## Os07g0540100, Os07g0540100 protein in Oryza sativa

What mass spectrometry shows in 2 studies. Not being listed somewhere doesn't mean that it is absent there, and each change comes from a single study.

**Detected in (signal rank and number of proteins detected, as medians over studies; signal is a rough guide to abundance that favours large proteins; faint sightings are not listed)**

- leaf [no. 3300 of 6200 (1 study)]
- shoot (Oryza sativa with Rhizoctonia solani) [no. 3000 of 4300 (1 study)]

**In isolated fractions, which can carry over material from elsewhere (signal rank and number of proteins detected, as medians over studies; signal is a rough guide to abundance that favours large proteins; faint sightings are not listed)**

- shoot, extracellular vesicles [no. 620 of 3900 (1 study)]
- shoot, extracellular vesicles (Oryza sativa with Rhizoctonia solani) [no. 850 of 3300 (1 study)]